Beta-2-glycoprotein 1 (APOH) in Canis lupus

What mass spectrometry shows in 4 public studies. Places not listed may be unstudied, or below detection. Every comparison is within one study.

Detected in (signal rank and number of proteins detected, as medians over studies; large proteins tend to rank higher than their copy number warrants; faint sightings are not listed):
- cerebrospinal fluid  rank 29 of 1000 (1 study)
- blood plasma  rank 26 of 220 (1 study)
- mammary tumor  rank 120 of 2000 (1 study)

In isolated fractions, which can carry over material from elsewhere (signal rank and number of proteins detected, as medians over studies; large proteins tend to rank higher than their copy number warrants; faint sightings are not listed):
- cerebrospinal fluid, depleted of abundant proteins  rank 18 of 1100 (1 study)
- blood serum, depleted of abundant proteins  rank 14 of 370 (1 study)
- cerebrospinal fluid, extracellular vesicles  rank 84 of 1300 (1 study)
- cerebrospinal fluid, SEC fraction 5  rank 86 of 1200 (1 study)
- cerebrospinal fluid, SEC fraction 4  rank 220 of 1100 (1 study)

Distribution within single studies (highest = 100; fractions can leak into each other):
- fractions of cerebrospinal fluid: depleted of abundant proteins 100, whole 59, extracellular vesicles 13, SEC fraction 5 9, down to SEC fraction 4 2

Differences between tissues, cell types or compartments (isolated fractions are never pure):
- SEC fraction 3 (EV-enriched) vs intact CSF, in pooled cerebrospinal fluid from dogs: 3.9x lower (n=3)
- SEC fraction 3 vs SEC fraction 4, in pooled cerebrospinal fluid from dogs: 4.1x higher (n=3)